Title: Drosophila melanogaster east – EG:133E12.4 protein

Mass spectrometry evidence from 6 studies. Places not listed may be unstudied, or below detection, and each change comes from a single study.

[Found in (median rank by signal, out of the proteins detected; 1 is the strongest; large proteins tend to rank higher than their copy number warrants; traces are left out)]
  S2R+ cells  #1700 of 4200 (1 study)
  prepupa  #2200 of 6900 (1 study)
  larva  #2400 of 5000 (1 study)

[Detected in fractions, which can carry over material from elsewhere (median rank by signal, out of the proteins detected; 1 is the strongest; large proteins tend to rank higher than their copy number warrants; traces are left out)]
  embryo, nuclear matrix  #340 of 1300 (1 study)
  Kc167 cells, nucleus  #660 of 3600 (1 study)
  embryo, nucleus  #980 of 3600 (1 study)

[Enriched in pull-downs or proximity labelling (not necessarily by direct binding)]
  anti-dCoREST pull-downs from nuclear extracts of Drosophila melanogaster S2 cells | anti-dCoREST pull-down vs IgG control | 240x (n=4)